**NudC domain-containing protein 1 (Nudcd1), Rattus norvegicus [B5DFD1]**

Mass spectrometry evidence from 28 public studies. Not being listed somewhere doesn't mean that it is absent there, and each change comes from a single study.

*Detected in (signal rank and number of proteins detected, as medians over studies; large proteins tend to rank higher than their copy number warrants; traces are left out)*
- INS-1E cells — no. 930 of 6300 (2 studies, 590 to 1300)
- heart primordium — no. 1500 of 7200 (1 study)
- neurointermediate lobe of pituitary — no. 1800 of 7400 (2 studies, 1400 to 2300)
- primitive heart tube — no. 1900 of 7100 (1 study)
- PC12 cells — no. 1500 of 3700 (2 studies, 1200 to 1800)
- spinal cord — no. 2200 of 6700 (2 studies, 1100 to 3400)
- submandibular gland — no. 1900 of 4700 (1 study)
- ovary — no. 1500 of 2400 (1 study)
- cardiomyocytes — no. 2300 of 5500 (1 study)
- hippocampus — no. 2900 of 8000 (3 studies, 2700 to 3200)
- prostate — no. 2000 of 3900 (1 study)
- cultured neuronal cells — no. 2700 of 6300 (1 study)
- frontal cortex — no. 2800 of 6700 (1 study)
- liver — no. 2700 of 5300 (2 studies, 2000 to 3400)
- thymus — no. 2400 of 3800 (1 study)
- testis — no. 3200 of 5600 (1 study)
- bone marrow mesenchymal stromal cells — no. 3700 of 7300 (1 study)
- kidney — no. 3900 of 7600 (2 studies, 3800 to 4000)
- trigeminal ganglion — no. 3200 of 4800 (1 study)
- NR8383 cells — no. 3700 of 6000 (1 study)
- left atrium — no. 3900 of 5600 (1 study)
- right atrium — no. 4000 of 5700 (1 study)
- heart — no. 4700 of 6700 (1 study)

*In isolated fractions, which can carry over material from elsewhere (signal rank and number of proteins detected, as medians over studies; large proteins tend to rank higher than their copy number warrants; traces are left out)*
- INS-1E cells, cytoplasm — no. 740 of 6800 (1 study)

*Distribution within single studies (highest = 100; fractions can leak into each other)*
- fractions of INS-1E cells: cytoplasm 100, whole 40, nucleus 5, membranes 3

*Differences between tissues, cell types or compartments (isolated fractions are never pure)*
- Rattus norvegicus INS-1E cells | cytoplasm vs total lysate | 1.9-fold higher (n=3)
- Rattus norvegicus INS-1E cells | membrane fraction vs total lysate | 14-fold lower (n=3)
- Rattus norvegicus INS-1E cells | nucleus vs total lysate | 8.4-fold lower (n=3)